## Danio rerio CXXC motif containing zinc binding protein (si:ch211-284b7.3)

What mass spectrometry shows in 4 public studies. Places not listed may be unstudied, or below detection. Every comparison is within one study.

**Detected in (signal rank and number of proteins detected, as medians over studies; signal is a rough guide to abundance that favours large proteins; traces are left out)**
- ventricle	#1500 of 5000 (1 study)
- atrium	#1600 of 5300 (1 study)
- larval trunk	#1900 of 5700 (1 study)
- embryo	#2500 of 7700 (1 study)
- larva	#2700 of 6000 (1 study)